**LOC429249 (Uncharacterized protein) in Gallus gallus [A0A1D5P6F4]**

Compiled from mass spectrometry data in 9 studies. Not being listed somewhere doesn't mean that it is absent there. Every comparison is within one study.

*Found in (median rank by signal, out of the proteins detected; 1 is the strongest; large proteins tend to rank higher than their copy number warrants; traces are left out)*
• blood plasma; rank 29 of 410 (2 studies, 28 to 30)
• midbrain; rank 150 of 5800 (1 study)
• egg yolk; rank 57 of 110 (1 study)
• breast muscle; rank 200 of 400 (1 study)
• bursa of Fabricius (Gallus gallus with Reticuloendotheliosis virus); rank 1200 of 5600 (1 study)
• liver; rank 2100 of 5300 (1 study)

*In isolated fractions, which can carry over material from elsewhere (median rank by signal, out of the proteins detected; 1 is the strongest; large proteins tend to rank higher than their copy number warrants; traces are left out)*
• egg yolk, extracellular vesicles; rank 28 of 490 (1 study)

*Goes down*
• blood plasma of broiler chickens; severe necrotic enteritis vs control: 1.5x (n=9)

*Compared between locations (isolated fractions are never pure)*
• Gallus gallus embryo cells; migrasomes (collagen) vs cell body: 1.5x higher (n=3)